**Angio-associated migratory cell protein (aamp) in Danio rerio [Q6NW65]**

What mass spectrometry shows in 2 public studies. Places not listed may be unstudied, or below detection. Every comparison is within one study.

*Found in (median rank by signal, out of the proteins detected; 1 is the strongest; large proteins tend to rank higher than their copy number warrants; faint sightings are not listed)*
- gastrointestinal tract — no. 680 of 1700 (1 study)
- PAC2 cells — no. 1900 of 6400 (1 study)

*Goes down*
- day 14 (stationary phase) vs day 8 (exponential phase) [zebrafish PAC2 embryonic cell line cultured cells]: 1.9-fold (n=4)
- day 28 (late stationary phase) vs day 4 (early exponential phase) [zebrafish PAC2 embryonic cell line cultured cells]: 2.1-fold (n=3)
- day 18 (early stationary phase) vs day 7 (mid-exponential phase) [zebrafish PAC2 embryonic cell line cultured cells]: 2.4-fold (n=3)